# Toxoplasma gondii Uncharacterized protein (TGGT1_313270) [S7USI3]

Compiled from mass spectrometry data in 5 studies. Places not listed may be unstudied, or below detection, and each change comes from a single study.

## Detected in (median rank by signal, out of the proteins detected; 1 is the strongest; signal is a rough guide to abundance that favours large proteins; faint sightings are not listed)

cultured cells  no. 190 of 2600 (1 study)
tachyzoites  no. 300 of 4400 (3 studies, 110 to 700)

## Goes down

iron depletion (deferoxamine) vs control [Toxoplasma gondii GT1 tachyzoites purified from infected human foreskin fibroblast cultures]: 1.9-fold (n=3)

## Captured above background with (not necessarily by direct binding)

TgTEP-TurboID vs wild type, 30 min biotin [streptavidin pull-downs of biotinylated proteins from Toxoplasma gondii RH tachyzoites]: 3.3-fold (n=3)